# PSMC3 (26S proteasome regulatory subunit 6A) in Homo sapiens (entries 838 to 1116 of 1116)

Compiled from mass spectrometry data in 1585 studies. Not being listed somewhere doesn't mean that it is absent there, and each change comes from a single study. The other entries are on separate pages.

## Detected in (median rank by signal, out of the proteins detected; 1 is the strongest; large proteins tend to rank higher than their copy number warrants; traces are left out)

- differentiated neurons | no. 1200 of 3200 (1 study)
- pancreatic stroma | no. 1500 of 5300 (1 study)
- gastric tumor tissue immune cells | no. 840 of 1600 (1 study)
- amniotic fluid cells | no. 1100 of 2700 (1 study)
- epiretinal membrane | no. 720 of 1200 (1 study)
- lung alveoli | no. 870 of 1700 (1 study)
- low-grade serous ovarian cancer cells | no. 1300 of 3400 (1 study)
- cerebellar cortex | no. 730 of 1100 (2 studies, 540 to 920)
- metastatic pancreatic ductal adenocarcinoma tumor | no. 1800 of 7000 (1 study)
- B cells | no. 1200 of 2900 (3 studies, 850 to 1300)
- 3D intestinal model (Homo sapiens with Entamoeba histolytica) | no. 770 of 1200 (1 study)
- bone marrow | no. 1400 of 3800 (2 studies, 1200 to 1500)
- 3D intestinal model | no. 730 of 1100 (1 study)
- ovary | no. 1300 of 3600 (2 studies, 1100 to 1600)
- sputum | no. 1100 of 2200 (2 studies, 1000 to 1100)
- ileal surface epithelium | no. 730 of 1100 (1 study)
- endometrial organoids | no. 730 of 1100 (1 study)
- drain fluid | no. 870 of 1500 (1 study)
- menstrual blood-derived mesenchymal stem cells | no. 810 of 1300 (1 study)
- visceral adipose tissue | no. 1100 of 2300 (3 studies, 940 to 1500)
- adrenal medulla | no. 1100 of 2400 (1 study)
- lung airway cells | no. 900 of 1500 (1 study)
- IMR-32 cells | no. 1300 of 3200 (1 study)
- epithelial cells | no. 1200 of 2900 (1 study)
- femoral artery | no. 1400 of 3600 (1 study)
- epithelium overlying fibroblastic foci | no. 1200 of 2500 (1 study)
- 3D bone model | no. 1400 of 3300 (1 study)
- occipital cortex | no. 1500 of 3800 (1 study)
- colon submucosa/wall | no. 1300 of 3000 (1 study)
- brainstem | no. 1600 of 4000 (1 study)
- medulla oblongata | no. 1300 of 2900 (1 study)
- olfactory bulb | no. 1400 of 3000 (2 studies, 850 to 1900)
- intracellular in epithelial cells (Pseudomonas aeruginosa with Homo sapiens) | no. 1600 of 4200 (1 study)
- kidney tubules | no. 1800 of 5000 (1 study)
- surgical drain fluid | no. 1100 of 1700 (1 study)
- HFE145 cells | no. 1300 of 2400 (1 study)
- gastric tumor stroma | no. 1100 of 1500 (1 study)
- temporal artery | no. 1700 of 4200 (1 study)
- intrahepatic cholangiocarcinoma cell lines | no. 1400 of 2700 (1 study)
- MKN45 cells | no. 1300 of 2400 (1 study)
- rectal cancer | no. 1700 of 4000 (1 study)
- olfactory mucosa | no. 1600 of 3300 (1 study)
- frontal cortex | no. 1700 of 3700 (5 studies, 620 to 2600)
- temporal lobe | no. 1700 of 3800 (1 study)
- 1411H cells | no. 1300 of 2100 (1 study)
- small airway | no. 1400 of 2600 (1 study)
- occipital artery | no. 1800 of 4200 (1 study)
- parietal cortex | no. 1800 of 3700 (1 study)
- white blood cells | no. 1400 of 2100 (2 studies, 330 to 2400)
- left atrial appendage | no. 1400 of 2200 (1 study)
- exocrine pancreas parenchyma | no. 1500 of 2500 (1 study)
- intestine | no. 1400 of 2200 (1 study)
- NUGC-4 cells | no. 1600 of 2300 (1 study)
- hippocampal graft (Homo sapiens with Mus musculus) | no. 4700 of 7600 (1 study)

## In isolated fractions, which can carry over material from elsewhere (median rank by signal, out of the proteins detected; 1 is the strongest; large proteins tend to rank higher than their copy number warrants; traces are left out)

- fibroblasts, cytosol (Homo sapiens with Murine respirovirus) | no. 110 of 5900 (1 study)
- fibroblasts, cytosol | no. 120 of 6100 (1 study)
- MT-2 cells, culture medium (Homo sapiens with human T-lymphotropic virus 1) | no. 82 of 830 (1 study)
- primary NK cells, extracellular vesicles | no. 120 of 1700 (1 study)
- MIHA cells, extracellular vesicles | no. 130 of 1800 (1 study)
- K562 cells, NP-40-soluble fraction | no. 280 of 5400 (1 study)
- HEK293 cells, soluble fraction | no. 260 of 4300 (1 study)
- MDA-MB-231 cells, culture medium | no. 210 of 3000 (1 study)
- HEK293T cells, REEP5-positive ER membrane vesicles | no. 240 of 3700 (1 study)
- MIA PaCa-2 cells, membranes | no. 190 of 2300 (1 study)
- HEK293T cells, extracellular vesicles | no. 200 of 2100 (3 studies, 190 to 310)
- Expi293F cells, extracellular vesicles | no. 230 of 2900 (1 study)
- red blood cells, membranes | no. 150 of 1100 (1 study)
- fibroblasts, nucleus | no. 360 of 6600 (1 study)
- iPSC-derived cortical neurons, insoluble fraction | no. 260 of 3200 (1 study)
- fibroblasts, nucleus (Homo sapiens with Murine respirovirus) | no. 390 of 6600 (1 study)
- LNCaP cells, extracellular vesicles | no. 300 of 3800 (1 study)
- HIPEC cells, extracellular vesicles (Homo sapiens with Human betaherpesvirus 5) | no. 240 of 2300 (1 study)
- HEK293F cells, cytosol | no. 280 of 2900 (1 study)
- engineered vascular tissue, ECM-enriched extract (guanidine) | no. 470 of 7800 (1 study)
- THP-1 macrophages, culture medium | no. 190 of 1200 (1 study)
- HEK293 cells, exported nanoparticle-condensate complexes | no. 270 of 2500 (1 study)
- HEK293T cells, microsomes | no. 440 of 6400 (1 study)
- iPSC-derived cardiac fibroblast matrix, decellularized extracellular matrix | no. 420 of 5700 (1 study)
- MHCC97L cells, extracellular vesicles | no. 220 of 1500 (1 study)
- pancreatic cancer cell lines, culture medium | no. 380 of 4100 (1 study)
- BLaER1 cells, chromatin | no. 400 of 4800 (1 study)
- LS1034 cells, culture medium | no. 440 of 5700 (1 study)
- MDS-L cells, nucleus | no. 290 of 2400 (1 study)
- HIPEC cells, extracellular vesicles | no. 280 of 2200 (1 study)
- HEK293F cells, cytoplasm | no. 450 of 5700 (1 study)
- DiFi cells, extracellular nanoparticles | no. 220 of 1300 (1 study)
- brain microvascular endothelial cells, extracellular vesicles (Homo sapiens with Escherichia coli) | no. 210 of 1200 (1 study)
- KG-1a cells, SMA-resistant membranes | no. 320 of 2700 (1 study)
- C-33 A cells, cytoplasm | no. 300 of 2300 (1 study)
- naive pluripotent stem cells, chromatin | no. 470 of 5600 (1 study)
- breast adipose tissue, extracellular vesicles | no. 300 of 2300 (1 study)
- IMR-90 cells, soluble fraction | no. 520 of 7100 (1 study)
- colorectal cancer cell lines, culture medium | no. 400 of 4100 (1 study)
- SU-DHL-5 cells, chromatin | no. 370 of 3400 (1 study)
- breast fibroblasts, extracellular vesicles | no. 220 of 1100 (1 study)
- MDA-MB-231 cells, cytosol | no. 410 of 4200 (1 study)
- foreskin fibroblasts, nucleus | no. 420 of 4500 (1 study)
- HEK293 cells, cytosol | no. 380 of 3500 (1 study)
- T-47D cells, extracellular vesicles | no. 170 of 690 (1 study)
- HBEC34-KT cells, culture medium | no. 460 of 5000 (1 study)
- lung cancer cell lines, culture medium | no. 420 of 4100 (1 study)
- fetal cortex cerebroids, soluble ECM fraction | no. 360 of 2800 (1 study)
- AC16 cells, extracellular vesicles | no. 300 of 2000 (1 study)
- HCT116 cells, cytoplasm | no. 370 of 3000 (2 studies, 260 to 470)
- HEK293T cells, FUS droplets | no. 330 of 2400 (1 study)
- engineered vascular tissue, soluble extract | no. 620 of 8100 (1 study)
- fibroblasts, organelles | no. 560 of 6700 (1 study)
- iPSC-derived astrocytes, extracellular vesicles (Homo sapiens with JC polyomavirus) | no. 420 of 3600 (1 study)
- MHCCLM3 cells, extracellular vesicles | no. 270 of 1500 (1 study)
- Huh7 cells, cytoplasm | no. 530 of 5700 (1 study)
- ASC52telo cells, extracellular vesicles | no. 430 of 3700 (1 study)
- brain microvascular endothelial cells, extracellular vesicles | no. 340 of 2200 (2 studies, 220 to 450)
- fibroblasts, organelles (Homo sapiens with Murine respirovirus) | no. 590 of 6700 (1 study)
- cancer-associated fibroblasts, culture medium | no. 470 of 4100 (1 study)
- SK-OV-3 cells, extracellular vesicles | no. 260 of 1200 (1 study)
- HEK293T cells, lysosomes | no. 390 of 2700 (1 study)
- HEK293 cells, polysome fractions 9-10 | no. 420 of 2900 (1 study)
- middle frontal gyrus, membranes | no. 330 of 1700 (1 study)
- virions (Zaire ebolavirus with Homo sapiens) | no. 470 of 3300 (1 study)
- myotubes, culture medium | no. 430 of 2500 (1 study)
- BEAS-2B cells, cytoplasm | no. 530 of 3800 (1 study)
- MDA-MB-231 cells, membranes | no. 570 of 4300 (1 study)
- iPSC-derived astrocytes, extracellular vesicles | no. 530 of 3600 (1 study)
- endothelial cells, extracellular vesicles | no. 310 of 1100 (1 study)
- MM.1S cells, cell surface | no. 500 of 2900 (1 study)
- KM12L4a cells, culture medium | no. 490 of 2700 (1 study)
- appendix, lysosome-enriched fraction | no. 440 of 2100 (1 study)
- A549 cells, culture medium | no. 510 of 2900 (2 studies, 130 to 880)
- KE-37 cells, centrosomes | no. 520 of 3000 (1 study)
- Jurkat cells, extracellular vesicles | no. 530 of 3100 (2 studies, 430 to 630)
- trophectoderm stem cells, nanovesicles | no. 440 of 2100 (1 study)
- mesenchymal stromal cells, extracellular vesicles | no. 450 of 2200 (1 study)
- brain white matter, myelin | no. 660 of 4600 (1 study)
- U2OS cells, nucleus | no. 540 of 3100 (1 study)
- fetal cortex cerebroids, cellular CHAPS-soluble fraction | no. 510 of 2700 (1 study)
- virions (Human betaherpesvirus 5 with Homo sapiens) | no. 520 of 2800 (1 study)
- MDA-MB-231 cells, extracellular vesicles | no. 440 of 2000 (2 studies, 310 to 570)
- foreskin fibroblasts, cytoplasm | no. 760 of 5900 (1 study)
- seminal plasma, extracellular vesicles | no. 470 of 2200 (1 study)
- MDA-MB-231 cells, sheddome supernatant | no. 450 of 2100 (1 study)
- pancreatic stellate cells, culture medium | no. 460 of 2100 (1 study)
- AMO-1 cells, cell surface | no. 550 of 3000 (2 studies, 400 to 710)
- retinal pigment epithelium, mitochondria-enriched fraction | no. 660 of 4100 (1 study)
- spinal cord, synaptoneurosomes | no. 760 of 5500 (1 study)
- IMR-90 cells, insoluble fraction | no. 890 of 7300 (1 study)
- SiHa cells, cytoplasm | no. 490 of 2200 (1 study)
- 16HBE14o- cells, microvesicles | no. 660 of 3800 (1 study)
- AGS cells, extracellular vesicles | no. 410 of 1400 (1 study)
- PANC-1 cells, extracellular vesicles | no. 540 of 2500 (1 study)
- brain microvascular endothelial cells, culture medium | no. 440 of 1700 (1 study)
- MCF-7 cells, extracellular vesicles | no. 530 of 2400 (2 studies, 420 to 640)
- U2OS cells, mitochondria-enriched membranes | no. 680 of 3900 (1 study)
- pancreatic ductal adenocarcinoma cells, secretome | no. 610 of 3100 (1 study)
- LAPC-4 cells, extracellular vesicles | no. 830 of 5600 (1 study)
- SH-SY5Y cells, extracellular neuromelanin-like granules | no. 480 of 1900 (1 study)
- RL95-2 cells, extracellular vesicles | no. 420 of 1400 (1 study)
- NB-EBC1 cells, plasma membrane | no. 790 of 5000 (1 study)
- L363 cells, cell surface | no. 610 of 3000 (1 study)
- HCT116 cells, nucleus | no. 670 of 3500 (3 studies, 220 to 1400)
- neutrophils, cytosol | no. 440 of 1500 (1 study)
- metastatic melanoma tissue, extracellular vesicles | no. 890 of 6000 (1 study)
- A549 cells, late endosomes (Homo sapiens with Influenza A virus) | no. 980 of 7200 (1 study)
- A549 cells, early endosomes (Homo sapiens with Influenza A virus) | no. 990 of 7400 (1 study)
- angular gyrus, sarkosyl-insoluble fraction | no. 1000 of 7500 (1 study)
- RKO cells, culture medium | no. 540 of 2200 (1 study)
- trophectoderm stem cells, extracellular vesicles | no. 550 of 2300 (1 study)
- SW480 cells, extracellular vesicles | no. 520 of 2000 (1 study)
- MEG-01 cells, secretome | no. 560 of 2300 (1 study)
- U937 cells, culture medium | no. 530 of 2100 (1 study)
- NGP cells, plasma membrane | no. 860 of 5500 (1 study)
- blood plasma, depleted of abundant proteins | no. 660 of 3100 (2 studies, 340 to 980)
- stomach, ultrafiltrate below 10 kDa | no. 480 of 1700 (1 study)
- AGS cells, extracellular vesicles (Homo sapiens with Helicobacter pylori) | no. 470 of 1600 (1 study)
- kidney organoids, cellular fraction | no. 760 of 4100 (1 study)
- MDA-MB-231 cells, nucleus | no. 810 of 4600 (1 study)
- liver, microsomes | no. 740 of 3800 (1 study)
- HEK293F cells, nucleus | no. 870 of 5100 (1 study)
- PANC-1 cells, culture medium | no. 650 of 2800 (1 study)
- NCI-H358 cells in decellularized lung scaffold, extracellular matrix extract (Homo sapiens with Rattus norvegicus) | no. 680 of 3000 (1 study)
- cerebral cortex, synaptoneurosomes | no. 910 of 5400 (1 study)
- cerebral cortex, microvessels | no. 970 of 6100 (1 study)
- kidney organoids, extracellular matrix | no. 750 of 3500 (1 study)
- HCT116 cells, culture medium | no. 630 of 2500 (1 study)
- glioblastoma cells, culture medium | no. 610 of 2400 (1 study)
- HCT116 cells, membranes | no. 790 of 3800 (1 study)
- vascular smooth muscle cells, extracellular vesicles | no. 800 of 3900 (1 study)
- MIA PaCa-2 cells, culture medium | no. 650 of 2600 (2 studies, 620 to 680)
- HUVEC, culture medium | no. 730 of 3100 (1 study)
- bronchial epithelial cells, mucus | no. 830 of 4000 (1 study)
- nasal epithelial cells, mucus | no. 850 of 4000 (1 study)
- neuroblastoma xenograft, plasma membrane | no. 900 of 4400 (1 study)
- angular gyrus, Sarkosyl-soluble fraction | no. 880 of 4000 (1 study)
- fibroblasts, mitochondria | no. 680 of 2300 (1 study)
- PC-3 cells, membranes | no. 960 of 4600 (1 study)
- pancreatic cancer cell lines, cell surface | no. 880 of 3600 (1 study)
- rhabdomyosarcoma cells, membranes | no. 1000 of 4500 (1 study)
- SH-SY5Y cells, mitochondria | no. 850 of 3000 (1 study)
- PC-3 cells, extracellular vesicles | no. 940 of 3600 (1 study)
- pancreatic cancer cell lines, nucleus | no. 840 of 2800 (1 study)
- NBL-S cells, plasma membrane | no. 1100 of 4800 (1 study)
- plasma cells, cell surface | no. 960 of 3500 (1 study)
- 16HBE14o- cells, microvesicles (Homo sapiens with Mycobacteroides abscessus) | no. 1100 of 4500 (1 study)
- HEK293 cells, nucleoplasm | no. 980 of 3400 (1 study)
- H1299 cells, nuclear inclusions | no. 1000 of 3300 (1 study)
- retina, RIPA buffer extract | no. 1300 of 4600 (1 study)
- SW480 cells, culture medium | no. 1500 of 5100 (1 study)

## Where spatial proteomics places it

- proteasome | U2OS cells, HEK293 cells, iPSC-CMs, CFBE41o- cells, A549 cells

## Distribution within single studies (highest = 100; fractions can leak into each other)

- adipocytes 100, white adipose tissue 44, stromal vascular fraction 35
- U2OS cells 100, RPE1 cells 62, HCT116 cells 56, HEK293T cells 53
- MIA PaCa-2 cells 100, SW1990 cells 79, HPAC cells 77, PANC-1 cells 61, down to Panc 10.05 cells 43
- GIN31 cells 100, GIN8 cells 67, astrocytes 44, GIN28 cells 39
- fractions of neural stem cells: cytosol 100, whole 89, nucleus 29
- fractions of HEK293T cells: REEP5-positive ER membrane vesicles 100, microsomes 50, whole 34
- fractions of MDA-MB-231 cells: small extracellular vesicles 100, blebbisomes 39, motile vesicles 34, large extracellular vesicles 20

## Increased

- SARS-CoV-2 infection vs mock — primary human brain astrocytes cultured from healthy cortical tissue — 1.3x (n=3)
- SARS-CoV-2 infection (24 h) vs mock — human Calu-3 cells — 1.4x (n=3)
- colon tumour vs non-tumour mucosa — extracellular vesicles isolated from the interstitium of human colon tissue — 1.6x (n=10)
- heat shock vs control — crude chromatin fraction of human HEK293 cells — 3x (n=3)
- heat shock followed by recovery vs control — crude chromatin fraction of human HEK293 cells — 2.6x (n=3)
- Httex1 72Q-GFP vs GFP alone — urea-soluble insoluble fraction of human HEK293 cells transfected with huntingtin exon 1 constructs — 8x (n=3)
- MG132 vs untreated, in wild type — mitochondria isolated from human HEK293 cells — 1.5x (n=3)
- GTPBP8 knockout vs wild type — mitochondria isolated from human HEK293 cells — 1.8x (n=3)
- HNF4A DNA-binding domain deletion vs wild type, at day 16 — immature hepatocytes (day 16 of differentiation) derived from human embryonic stem cells — 1.6x (n=4)
- iPSC 201B7 vs parental dermal fibroblasts — human induced pluripotent stem cells 201B7 vs human dermal fibroblasts HDF1388 in culture — 1.8x (n=3)
- aneurysm tissue without thrombus vs control aorta — infrarenal abdominal aorta tissue from human adults — 2x (n=5)
- polyomavirus BK nephropathy vs stable graft function control — formalin-fixed paraffin-embedded kidney transplant biopsies from patients — quantified only in BK nephropathy (n=5, technical repeats)
- hepatocellular carcinoma vs intrahepatic cholangiocarcinoma on normal liver — fresh-frozen tumour tissue from patients with liver or bile duct cancers — 2.3x (n=6)
- FGF2 (24 h) vs control — human MCF-7 breast cancer cells — 1.5x (n=3)
- TGFb1 (20 ng/ml, 5 h) vs untreated, both with control siRNA — conditioned medium of immortalized Duchenne muscular dystrophy human myotubes — 1.9x (n=3)
- TGFb1 (20 ng/ml, 5 h) vs untreated, both with SETDB1 knockdown — conditioned medium of immortalized Duchenne muscular dystrophy human myotubes — 1.7x (n=3)
- acinar cell carcinoma vs normal — formalin-fixed paraffin-embedded pancreas tissue from people — 1.5x (n=9)

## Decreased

- STM METTL3 inhibitor vs DMSO — cultured human cells — 1.3x (n=4)
- narciclasine (24 h) vs DMSO — human HMC3 microglial cells — 1.8x (n=3)
- Torin2 (24 h) vs DMSO — human HMC3 microglial cells — 1.5x (n=3)
- day 6 vs day 0 of neuronal differentiation — H9 human embryonic stem cells differentiating into induced neurons by NGN2 induction — 1.3x (n=2)
- day 8 vs day 0 of neuronal differentiation — H9 human embryonic stem cells differentiating into induced neurons by NGN2 induction — 1.3x (n=2)
- day 40 neurons vs undifferentiated iPSCs — human iPSC-derived NGN2-induced glial-free excitatory neurons (igNeurons) differentiated from iPSCs — 1.5x (n=3)
- day 60 vs day 5 of maturation, cTnC D65A mutant — human iPSC-derived cardiomyocytes — 1.7x (n=3)
- day 7 of differentiation vs day 0 iPSCs — human Ff-I01 iPSCs differentiated into hepatocyte-like cells in 2D culture — 1.4x (n=3)
- day 9 of differentiation vs day 0 iPSCs — human Ff-I01 iPSCs differentiated into hepatocyte-like cells in 2D culture — 1.5x (n=3)
- day 11 of differentiation vs day 0 iPSCs — human Ff-I01 iPSCs differentiated into hepatocyte-like cells in 2D culture — 1.6x (n=3)
- day 13 of differentiation vs day 0 iPSCs — human Ff-I01 iPSCs differentiated into hepatocyte-like cells in 2D culture — 1.8x (n=3); this study has 2 more such comparisons
- CL1-5 cell line vs CL1-0 cell line — membrane proteins from human lung adenocarcinoma cell lines — 2.5x (n=3)
- palbociclib (7 days) vs DMSO, in serum-containing medium — human MDA-MB-231 breast cancer cells — 1.5x (n=2)
- TNF plus cycloheximide (24 h) vs before treatment — culture supernatant of human THP-1 cells — 4.1x (n=4)

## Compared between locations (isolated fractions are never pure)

- primary adipocytes vs stromal vascular fraction — Homo sapiens — 2.5x higher (n=7)
- P1 subpopulation vs unfractionated bulk sEVs — Homo sapiens cardiac progenitor cells extracellular vesicles — 1.7x lower (n=4)
- P1 vs P2 subpopulation — small extracellular vesicles from human cardiac progenitor cell cultures, SEC-separated — 1.9x lower (n=4)
- nucleus vs cytosol, resting cells — Homo sapiens CD4+ T cells — 3.4x lower (n=3)
- membrane/organelle fraction vs cytosol, resting cells — Homo sapiens CD4+ T cells — 2.1x lower (n=3)
- nucleus vs cytoplasm in mock-infected cells — Homo sapiens cultured cells — 3.7x lower (n=4)
- supermeres vs extracellular vesicle pellet, 2D culture — conditioned medium of human DiFi colorectal cancer cells — 4.7x lower (n=3)
- exomeres vs extracellular vesicle pellet, 3D culture — conditioned medium of human DiFi colorectal cancer cells — 3.3x lower (n=3)
- supermeres vs extracellular vesicle pellet, 3D culture — conditioned medium of human DiFi colorectal cancer cells — 14x lower (n=3)
- fibroblastic foci vs IPF alveoli — laser-capture microdissected formalin-fixed lung tissue from humans — 2x higher (n=12)
- nuclear vs cytoplasmic fraction, mock-infected — Homo sapiens foreskin fibroblasts — 2.5x higher (n=3)
- tumor cell regions vs cancer-associated fibroblast regions — Homo sapiens — 1.5x higher (n=3)
- nuclear fraction vs cytoplasmic fraction — Homo sapiens HEK293F cells — 1.8x lower (n=4)
- microsomes vs cell lysate — human HEK293T cells expressing cleavable epitope-tagged REEP5 — 1.5x higher (n=3)
- microsomes vs cell lysate — human HEK293T cells expressing cleavable epitope-tagged SEC61b — 1.4x higher (n=3)
- KURAMOCHI vs NIHOVCAR3 cells — Homo sapiens — 1.9x lower (n=6)
- KURAMOCHI vs CAOV3 cells — Homo sapiens — 1.8x lower (n=6)
- liver sinusoidal endothelial cells vs hepatocytes — Homo sapiens — 2.1x higher (n=3)
- MoVes vs small EVs — extracellular vesicles from human MDA-MB-231 breast cancer cells — 2.9x lower (n=3)
- nucleus vs whole cell input — human neural stem cells — 2.9x lower (n=4)
- nucleus vs cytosol — human neural stem cells — 3.4x lower (n=4)
- RKO cells vs iPSCs — Homo sapiens — 1.4x lower (n=3)
- small extracellular vesicles vs cell lysate — human SW480 colorectal cancer cells — 3.8x lower (n=3)
- large extracellular vesicles vs cell lysate — human SW480 colorectal cancer cells — 3.4x lower (n=3)
- small extracellular vesicles vs cell lysate — human SW620 colorectal cancer cells — 9.1x lower (n=3)
- large extracellular vesicles vs cell lysate — human SW620 colorectal cancer cells — 3.8x lower (n=3)

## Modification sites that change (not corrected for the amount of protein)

- K211 acetylation (P17980): MS-275 (3 µM, 24 h) vs untreated — human HAP1 cells — 1.4x higher (n=3)
- K245 ubiquitylation (GlyGly on lysine) (P17980): atrial fibrillation vs sinus rhythm — left atrial appendage tissue of patients undergoing cardiac valve surgery — 1.6x lower (n=3)
- S9 phosphorylation (P17980): vvDD-IL2 vaccinia virus infection vs mock — human PANC-1 pancreatic carcinoma cells — 1.3x higher (n=4)
- S9 phosphorylation (P17980): SCF (8 min) vs untreated — human skin-derived mast cells cultured from skin — quantified only in SCF 8 min (n=3)
- S9 phosphorylation (P17980): SCF (30 min) vs untreated — human skin-derived mast cells cultured from skin — quantified only in SCF 30 min (n=3)
- S9 phosphorylation (P17980): SCF (8 min) vs untreated — human skin-derived mast cells cultured from foreskin tissue — quantified only in SCF 8 min (n=3)
- S9 phosphorylation (P17980): SCF (30 min) vs untreated — human skin-derived mast cells cultured from foreskin tissue — quantified only in SCF 30 min (n=3)
- T12 phosphorylation (P17980): 10% serum (10 min) vs untreated — human cardiac myocytes (HCM) in culture — 10x lower (n=4)